**Arabidopsis thaliana EHD1 (EH domain-containing protein 1)**

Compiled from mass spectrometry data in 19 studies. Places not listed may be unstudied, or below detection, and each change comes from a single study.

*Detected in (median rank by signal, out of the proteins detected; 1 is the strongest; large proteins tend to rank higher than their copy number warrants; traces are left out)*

root: #2600 of 6600 (5 studies, 2200 to 3900)
leaf: #2200 of 4300 (1 study)
leaf epidermis: #2100 of 3700 (1 study)
whole plant: #3200 of 7300 (2 studies, 2100 to 4400)
mature pollen: #2300 of 3700 (1 study)
seedling: #3300 of 6000 (6 studies, 2200 to 4400)
seed: #4300 of 7800 (1 study)
shoot: #4000 of 6100 (2 studies, 3700 to 4300)

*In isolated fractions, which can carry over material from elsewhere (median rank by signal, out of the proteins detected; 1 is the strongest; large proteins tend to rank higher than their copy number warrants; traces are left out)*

cultured cells, clathrin-coated vesicles: #150 of 3400 (1 study)

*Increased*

nitrogen starvation vs control with nitrogen, in atg8 nine-gene mutant [Arabidopsis thaliana plants]: 2.1× (n=4)

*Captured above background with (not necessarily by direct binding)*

AtGRP7 RNA bait pull-down vs empty beads [AtGRP7 RNA-bait pull-downs from nuclear protein extract of Arabidopsis thaliana seedlings vs empty-bead pull-downs from nuclear protein extract of Arabidopsis thaliana seedlings]: 2.7× (n=4)